**EOG090X04PU – Serine/threonine-protein phosphatase 2A 55 kDa regulatory subunit B, Daphnia magna**

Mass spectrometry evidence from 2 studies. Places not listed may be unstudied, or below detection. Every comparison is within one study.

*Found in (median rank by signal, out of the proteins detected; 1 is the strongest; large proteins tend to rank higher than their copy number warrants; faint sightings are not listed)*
whole body | rank 900 of 4400 (1 study)
gut | rank 1300 of 5000 (1 study)
whole organism | rank 1100 of 2300 (1 study)